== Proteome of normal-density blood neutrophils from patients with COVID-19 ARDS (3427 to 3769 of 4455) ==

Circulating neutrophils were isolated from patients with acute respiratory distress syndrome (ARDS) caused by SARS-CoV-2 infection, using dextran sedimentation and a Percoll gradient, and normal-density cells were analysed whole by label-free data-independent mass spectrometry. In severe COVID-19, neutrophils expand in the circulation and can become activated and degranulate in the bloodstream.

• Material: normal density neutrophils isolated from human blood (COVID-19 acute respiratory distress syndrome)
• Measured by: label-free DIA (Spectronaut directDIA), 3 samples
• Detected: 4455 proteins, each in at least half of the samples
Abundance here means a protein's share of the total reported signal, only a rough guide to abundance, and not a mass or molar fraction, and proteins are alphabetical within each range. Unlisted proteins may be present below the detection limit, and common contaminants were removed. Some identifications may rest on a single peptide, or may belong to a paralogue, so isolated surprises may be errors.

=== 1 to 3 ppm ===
ACSF3 (Malonate--CoA ligase ACSF3, mitochondrial); ALG1 (Chitobiosyldiphosphodolichol beta-mannosyltransferase); ALG11 (GDP-Man:Man(3)GlcNAc(2)-PP-Dol alpha-1,2-mannosyltransferase); APH1A (Gamma-secretase subunit APH-1A); APOB (Apolipoprotein B-100); AQP9 (Aquaporin-9); ARMC1 (Armadillo repeat-containing protein 1); ATP6V1F (V-type proton ATPase subunit F); ATXN3 (Ataxin-3); BACH1 (Transcription regulator protein BACH1); BAG5 (BAG family molecular chaperone regulator 5); BCAP29 (B-cell receptor-associated protein 29).
BLOC1S3 (Biogenesis of lysosome-related organelles complex 1 subunit 3); BLOC1S4 (Biogenesis of lysosome-related organelles complex 1 subunit 4); BRD3 (Bromodomain-containing protein 3); BTD (Biotinidase); C11orf98 (Uncharacterized protein C11orf98); C1GALT1 (Glycoprotein-N-acetylgalactosamine 3-beta-galactosyltransferase 1); C1RL (Complement C1r subcomponent-like protein); C6orf120 (UPF0669 protein C6orf120); CCDC71L (Coiled-coil domain-containing protein 71L); CCM2 (Cerebral cavernous malformations 2 protein); CDC40 (Pre-mRNA-processing factor 17); CDK2 (Cyclin-dependent kinase 2).
CDKN1B (Cyclin-dependent kinase inhibitor 1B); CENPB (Major centromere autoantigen B); CGAS (Cyclic GMP-AMP synthase); CHMP2B (Charged multivesicular body protein 2b); CHPT1 (Cholinephosphotransferase 1); CIRBP (Cold-inducible RNA-binding protein); CKLF (Chemokine-like factor); CLPTM1 (Putative lipid scramblase CLPTM1); CNOT9 (CCR4-NOT transcription complex subunit 9); COMMD1 (COMM domain-containing protein 1); COMMD7 (COMM domain-containing protein 7); CRNKL1 (Crooked neck-like protein 1).
CST3 (Cystatin-C); CUTA (Protein CutA); CYP27A1 (Sterol 26-hydroxylase, mitochondrial); DAP (Death-associated protein 1); DDI2 (Protein DDI1 homolog 2); DGLUCY (D-glutamate cyclase, mitochondrial); DMXL2 (DmX-like protein 2); DTD1 (D-aminoacyl-tRNA deacylase 1); DUSP22 (Dual specificity protein phosphatase 22); ECE1 (Endothelin-converting enzyme 1); EMC8 (ER membrane protein complex subunit 8); EPN1 (Epsin-1).
FGB (Fibrinogen beta chain); GALNT7 (N-acetylgalactosaminyltransferase 7); GNG5 (Guanine nucleotide-binding protein G(I)/G(S)/G(O) subunit gamma-5); GSDMA (Gasdermin-A); GSTM2 (Glutathione S-transferase Mu 2); GTF2F1 (General transcription factor IIF subunit 1); GTF2I (General transcription factor II-I); H1-1 (Histone H1.1); H2BC14 (Histone H2B type 1-M); HDHD3 (Haloacid dehalogenase-like hydrolase domain-containing protein 3); HDHD5 (Haloacid dehalogenase-like hydrolase domain-containing 5); HGSNAT (Heparan-alpha-glucosaminide N-acetyltransferase).
HIP1R (Huntingtin-interacting protein 1-related protein); IDI1 (Isopentenyl-diphosphate Delta-isomerase 1); IFNGR1 (Interferon gamma receptor 1); IFT27 (Intraflagellar transport protein 27 homolog); IGFBP7 (Insulin-like growth factor-binding protein 7); IGKV3-20 (Immunoglobulin kappa variable 3-20); INTS11 (Integrator complex subunit 11); INTS13 (Integrator complex subunit 13); IRF2 (Interferon regulatory factor 2); ITFG1 (T-cell immunomodulatory protein); ITGA9 (Integrin alpha-9); ITIH4 (Inter-alpha-trypsin inhibitor heavy chain H4).
KCMF1 (E3 ubiquitin-protein ligase KCMF1); KDM2A (Lysine-specific demethylase 2A); KIF13B (Kinesin-like protein KIF13B); LANCL2 (LanC-like protein 2); LBP (Lipopolysaccharide-binding protein); LGALS8 (Galectin-8); LIPA (Lysosomal acid lipase/cholesteryl ester hydrolase); LRSAM1 (E3 ubiquitin-protein ligase LRSAM1); MAP7D1 (MAP7 domain-containing protein 1); MARCHF5 (E3 ubiquitin-protein ligase MARCHF5); MARK3 (MAP/microtubule affinity-regulating kinase 3); MCCC1 (Methylcrotonoyl-CoA carboxylase subunit alpha, mitochondrial).
MFSD1 (Lysosomal dipeptide transporter MFSD1); MICOS13 (MICOS complex subunit MIC13); MIER1 (Mesoderm induction early response protein 1); MPC1 (Mitochondrial pyruvate carrier 1); MRGBP (MRG/MORF4L-binding protein); MSL3 (MSL complex subunit 3); MTCH1 (Mitochondrial carrier homolog 1); MTMR9 (Myotubularin-related protein 9); MTX2 (Metaxin-2); MYBPC2 (Myosin-binding protein C, fast-type); MYH1/MYH8/MYH4 (Myosin-1); NBN (Nibrin).
NCBP2 (Nuclear cap-binding protein subunit 2); NCK2 (Cytoplasmic protein NCK2); NDUFA7 (NADH dehydrogenase [ubiquinone] 1 alpha subcomplex subunit 7); NDUFB5 (NADH dehydrogenase [ubiquinone] 1 beta subcomplex subunit 5, mitochondrial); NDUFS4 (NADH dehydrogenase [ubiquinone] iron-sulfur protein 4, mitochondrial); NEDD9 (Enhancer of filamentation 1); NELFA (Negative elongation factor A); NFYA (Nuclear transcription factor Y subunit alpha); NGLY1 (Peptide-N(4)-(N-acetyl-beta-glucosaminyl)asparagine amidase); NKIRAS2 (NF-kappa-B inhibitor-interacting Ras-like protein 2); NSL1 (Kinetochore-associated protein NSL1 homolog); OAT (Ornithine aminotransferase, mitochondrial).
OTUD6B (Deubiquitinase OTUD6B); P4HA1 (Prolyl 4-hydroxylase subunit alpha-1); PANK2 (Pantothenate kinase 2, mitochondrial); PANK4 (4'-phosphopantetheine phosphatase); PCDHB6 (Protocadherin beta-6); PDE6D (Retinal rod rhodopsin-sensitive cGMP 3',5'-cyclic phosphodiesterase subunit delta); PDK1 ([Pyruvate dehydrogenase (acetyl-transferring)] kinase isozyme 1, mitochondrial); PDP1 ([Pyruvate dehydrogenase [acetyl-transferring]]-phosphatase 1, mitochondrial); PDXP (Chronophin); PEX14 (Peroxisomal membrane protein PEX14); PFDN4 (Prefoldin subunit 4); PHF1 (PHD finger protein 1).
PIK3CB (Phosphatidylinositol 4,5-bisphosphate 3-kinase catalytic subunit beta isoform); PLEKHF2 (Pleckstrin homology domain-containing family F member 2); POLR2E (DNA-directed RNA polymerases I, II, and III subunit RPABC1); PPOX (Protoporphyrinogen oxidase); PPP1R12C (Protein phosphatase 1 regulatory subunit 12C); PPP2R5D (Serine/threonine-protein phosphatase 2A 56 kDa regulatory subunit delta isoform); PPWD1 (Peptidylprolyl isomerase domain and WD repeat-containing protein 1); PRKACB (cAMP-dependent protein kinase catalytic subunit beta); PTRH2 (Peptidyl-tRNA hydrolase 2, mitochondrial); PYGM (Glycogen phosphorylase, muscle form); RAB3A (Ras-related protein Rab-3A); RANBP9 (Ran-binding protein 9).
RCHY1 (RING finger and CHY zinc finger domain-containing protein 1); RIT1 (GTP-binding protein Rit1); RNF7 (RING-box protein 2); RUNX3/RUNX2 (Runt-related transcription factor 3); SCAMP4 (Secretory carrier-associated membrane protein 4); SERINC1 (Serine incorporator 1); SERPINB11 (Serpin B11); SGPL1 (Sphingosine-1-phosphate lyase 1); SH2D3C (SH2 domain-containing protein 3C); SIGIRR (Single Ig IL-1-related receptor); SLC25A13 (Electrogenic aspartate/glutamate antiporter SLC25A13, mitochondrial); SLC3A2 (Amino acid transporter heavy chain SLC3A2).
SLC4A2 (Anion exchange protein 2); SLC9A1 (Sodium/hydrogen exchanger 1); SP3 (Transcription factor Sp3); SPAST (Spastin); SRA1 (Steroid receptor RNA activator 1); SRGAP2 (SLIT-ROBO Rho GTPase-activating protein 2); STAG1 (Cohesin subunit SA-1); STK11IP (Serine/threonine-protein kinase 11-interacting protein); TAPT1 (Transmembrane anterior posterior transformation protein 1 homolog); TIGAR (Fructose-2,6-bisphosphatase TIGAR); TLCD4 (TLC domain-containing protein 4); TM6SF1 (Transmembrane 6 superfamily member 1).
TMEM126A (Transmembrane protein 126A); TMEM179B (Transmembrane protein 179B); TNFSF12/TNFSF13 (Tumor necrosis factor ligand superfamily member 12); TNFSF14 (Tumor necrosis factor ligand superfamily member 14); TNIP2 (TNFAIP3-interacting protein 2); TRAPPC14 (Trafficking protein particle complex subunit 14); TREM1 (Triggering receptor expressed on myeloid cells 1); TRIM26 (Tripartite motif-containing protein 26); TRIM33 (E3 ubiquitin-protein ligase TRIM33); TRIOBP (TRIO and F-actin-binding protein); TRIP13 (Pachytene checkpoint protein 2 homolog); TTC38 (Tetratricopeptide repeat protein 38).
TUBB1 (Tubulin beta-1 chain); TUT7 (Terminal uridylyltransferase 7); UBR1 (E3 ubiquitin-protein ligase UBR1); UNC119 (Protein unc-119 homolog A); USP19 (Ubiquitin carboxyl-terminal hydrolase 19); VRK3 (Serine/threonine-protein kinase VRK3); WDR81 (WD repeat-containing protein 81); YTHDC1 (YTH domain-containing protein 1); ZBTB7B (Zinc finger and BTB domain-containing protein 7B); ZFP91 (E3 ubiquitin-protein ligase ZFP91); ZNF326 (DBIRD complex subunit ZNF326); ZNF638 (Zinc finger protein 638).

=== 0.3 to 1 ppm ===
ACOX3 (Peroxisomal acyl-coenzyme A oxidase 3); ACYP2 (Acylphosphatase-2); ADAM19 (Disintegrin and metalloproteinase domain-containing protein 19); AKNA (Microtubule organization protein AKNA); AKR1B1 (Aldo-keto reductase family 1 member B1); AMDHD2 (N-acetylglucosamine-6-phosphate deacetylase); AP5B1 (AP-5 complex subunit beta-1); AP5Z1 (AP-5 complex subunit zeta-1); APH1B (Gamma-secretase subunit APH-1B); APOBEC3G (DNA dC->dU-editing enzyme APOBEC-3G); APOOL (MICOS complex subunit MIC27); ARB2A (Cotranscriptional regulator ARB2A).
ARK2N (Protein ARK2N); ATL2 (Atlastin-2); ATP6V1B1 (V-type proton ATPase subunit B, kidney isoform); B3GAT3 (Galactosylgalactosylxylosylprotein 3-beta-glucuronosyltransferase 3); BAG1 (BAG family molecular chaperone regulator 1); BCAT2 (Branched-chain-amino-acid aminotransferase, mitochondrial); BCL7A/BCL7C/BCL7B (B-cell CLL/lymphoma 7 protein family member A); BIRC6 (Dual E2 ubiquitin-conjugating enzyme/E3 ubiquitin-protein ligase BIRC6); BLOC1S6 (Biogenesis of lysosome-related organelles complex 1 subunit 6); BST2 (Bone marrow stromal antigen 2); C2CD2L (Phospholipid transfer protein C2CD2L); CAPN3 (Calpain-3).
CAPN7 (Calpain-7); CARD19 (Caspase recruitment domain-containing protein 19); CCDC124 (Coiled-coil domain-containing protein 124); CCDC43 (Coiled-coil domain-containing protein 43); CCPG1 (Cell cycle progression protein 1); CCR1 (C-C chemokine receptor type 1); CD163 (Scavenger receptor cysteine-rich type 1 protein M130); CD68 (Macrosialin); CD9 (CD9 antigen); CEBPD (CCAAT/enhancer-binding protein delta); CEP43 (Centrosomal protein 43); CFB (Complement factor B).
CHAMP1 (Chromosome alignment-maintaining phosphoprotein 1); CLASP1 (CLIP-associating protein 1); CLN3 (Battenin); CLPTM1L (Lipid scramblase CLPTM1L); COMMD5 (COMM domain-containing protein 5); COX20 (Cytochrome c oxidase assembly protein COX20, mitochondrial); CRAT (Carnitine O-acetyltransferase); CRK (Adapter molecule crk); CWC15 (Spliceosome-associated protein CWC15 homolog); CXCL1 (Growth-regulated alpha protein); DCTN5 (Dynactin subunit 5); DENND2D (DENN domain-containing protein 2D).
DHRS1 (Dehydrogenase/reductase SDR family member 1); DNAJA4 (DnaJ homolog subfamily A member 4); DNAJC19 (Mitochondrial import inner membrane translocase subunit TIM14); DPAGT1 (UDP-N-acetylglucosamine--dolichyl-phosphate N-acetylglucosaminephosphotransferase); DPEP2 (Dipeptidase 2); DPY19L3 (Protein C-mannosyl-transferase DPY19L3); DSN1 (Kinetochore-associated protein DSN1 homolog); DYRK1A (Dual specificity tyrosine-phosphorylation-regulated kinase 1A); EED (Polycomb protein EED); ELOF1 (Transcription elongation factor 1 homolog); EMP3 (Epithelial membrane protein 3); ERGIC2 (Endoplasmic reticulum-Golgi intermediate compartment protein 2).
EXOSC6 (Exosome complex component MTR3); FAHD2A (Oxaloacetate tautomerase FAHD2A, mitochondrial); FAS (Tumor necrosis factor receptor superfamily member 6); FIBP (Acidic fibroblast growth factor intracellular-binding protein); FMR1 (Fragile X messenger ribonucleoprotein 1); FUNDC2 (FUN14 domain-containing protein 2); G6PC3 (Glucose-6-phosphatase 3); GABPB1 (GA-binding protein subunit beta-1); GALNT3 (Polypeptide N-acetylgalactosaminyltransferase 3); GID8 (Glucose-induced degradation protein 8 homolog); GLMN (Glomulin); GPR89A/GPR89B (Golgi pH regulator A).
HIF1AN (Hypoxia-inducible factor 1-alpha inhibitor); HSD17B8 ((3R)-3-hydroxyacyl-CoA dehydrogenase); HTATSF1 (17S U2 SnRNP complex component HTATSF1); ICAM1 (Intercellular adhesion molecule 1); IDH3G (Isocitrate dehydrogenase [NAD] subunit gamma, mitochondrial); IFT25 (Intraflagellar transport protein 25 homolog); INPPL1 (Phosphatidylinositol 3,4,5-trisphosphate 5-phosphatase 2); INTS10 (Integrator complex subunit 10); INTS2 (Integrator complex subunit 2); IRF5 (Interferon regulatory factor 5); JAGN1 (Protein jagunal homolog 1); JMJD6 (Bifunctional arginine demethylase and lysyl-hydroxylase JMJD6).
KYAT3 (Kynurenine--oxoglutarate transaminase 3); LSM12 (Protein LSM12); LSM14B (Protein LSM14 homolog B); LYSMD2 (LysM and putative peptidoglycan-binding domain-containing protein 2); MAP3K3 (Mitogen-activated protein kinase kinase kinase 3); MARCKSL1 (MARCKS-related protein); MED1 (Mediator of RNA polymerase II transcription subunit 1); MGMT (Methylated-DNA--protein-cysteine methyltransferase); MPP7 (MAGUK p55 subfamily member 7); MT-ND4 (NADH-ubiquinone oxidoreductase chain 4); MTMR10 (Myotubularin-related protein 10); MVB12B (Multivesicular body subunit 12B).
MZT2B (Mitotic-spindle organizing protein 2B); NACC1 (Nucleus accumbens-associated protein 1); NCCRP1 (F-box only protein 50); NCOA5 (Nuclear receptor coactivator 5); NCOR1 (Nuclear receptor corepressor 1); NUDT1 (Oxidized purine nucleoside triphosphate hydrolase); NUDT18 (8-oxo-dGDP phosphatase NUDT18); OCIAD1 (OCIA domain-containing protein 1); PARP16 (Protein mono-ADP-ribosyltransferase PARP16); PELO (Protein pelota homolog); PIM2 (Serine/threonine-protein kinase pim-2); PITRM1 (Presequence protease, mitochondrial).
PLAU (Urokinase-type plasminogen activator); PMVK (Phosphomevalonate kinase); PPP1R14B (Protein phosphatase 1 regulatory subunit 14B); PPP1R9B (Neurabin-2); PPP4R2 (Serine/threonine-protein phosphatase 4 regulatory subunit 2); PPP6R2 (Serine/threonine-protein phosphatase 6 regulatory subunit 2); PRKRA (Interferon-inducible double-stranded RNA-dependent protein kinase activator A); PRNP (Major prion protein); PRR14 (Proline-rich protein 14); PTER (N-acetyltaurine hydrolase); PTGR3 (Prostaglandin reductase 3); RAB34 (Ras-related protein Rab-34).
RABL3 (Rab-like protein 3); RBKS (Ribokinase); RBM17 (Splicing factor 45); RBM42 (RNA-binding protein 42); RCE1 (CAAX prenyl protease 2); RFFL (E3 ubiquitin-protein ligase rififylin); RIMOC1 (RAB7A-interacting MON1-CCZ1 complex subunit 1); RINL (Ras and Rab interactor-like protein); RYBP (RING1 and YY1-binding protein); SCLY (Selenocysteine lyase); SDCBP2 (Syntenin-2); SELENOO (Protein adenylyltransferase SelO, mitochondrial).
SGK3 (Serine/threonine-protein kinase Sgk3); SLC49A4 (Solute carrier family 49 member 4); SNTB1 (Beta-1-syntrophin); SNTB2 (Beta-2-syntrophin); SSU72 (RNA polymerase II subunit A C-terminal domain phosphatase SSU72); SYAP1 (Synapse-associated protein 1); SYF2 (Pre-mRNA-splicing factor SYF2); TAB1 (TGF-beta-activated kinase 1 and MAP3K7-binding protein 1); TCOF1 (Treacle protein); TEX10 (Testis-expressed protein 10); THOC1 (THO complex subunit 1); TLR1 (Toll-like receptor 1).
TMEM160 (Transmembrane protein 160); TMEM68 (DGAT1/2-independent enzyme synthesizing storage lipids); TNNC2 (Troponin C, skeletal muscle); TOR1AIP2 (Torsin-1A-interacting protein 2); TRAPPC13 (Trafficking protein particle complex subunit 13); TRAPPC2/TRAPPC2B (Trafficking protein particle complex subunit 2); TRIM4 (E3 ubiquitin-protein ligase TRIM4); UBE2O ((E3-independent) E2 ubiquitin-conjugating enzyme); UBE2Q1 (Ubiquitin-conjugating enzyme E2 Q1); UBFD1 (Ubiquitin domain-containing protein UBFD1); UGCG (Ceramide glucosyltransferase); UPF3B (Regulator of nonsense transcripts 3B).
USP32 (Ubiquitin carboxyl-terminal hydrolase 32); VMA12 (Vacuolar ATPase assembly protein VMA12); VPS45 (Vacuolar protein sorting-associated protein 45); WAC (WW domain-containing adapter protein with coiled-coil); WTAP (Pre-mRNA-splicing regulator WTAP); ZDHHC18 (Palmitoyltransferase ZDHHC18); ZFYVE19 (Abscission/NoCut checkpoint regulator).